**SCO1803, Oxidoreductase, Streptomyces coelicolor**

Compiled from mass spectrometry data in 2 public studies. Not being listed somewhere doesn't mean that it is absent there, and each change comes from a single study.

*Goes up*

• Streptomyces coelicolor colonies grown on SFM agar; strain 2H1A vs wild type: quantified only in 2H1A (n=3)
• Streptomyces coelicolor colonies grown on SFM agar; strain 2H1I vs wild type: quantified only in 2H1I (n=3)
• Streptomyces coelicolor colonies grown on SFM agar; strain 9H1A vs wild type: quantified only in 9H1A (n=3)
• Streptomyces coelicolor colonies grown on SFM agar; strain 9H1B vs wild type: quantified only in 9H1B (n=3)
• Streptomyces coelicolor A3(2) scbA deletion strains grown on solid 79NG medium; atrA overexpression vs empty vector, both in scbA deletion strain, 27 h: 22-fold (n=3)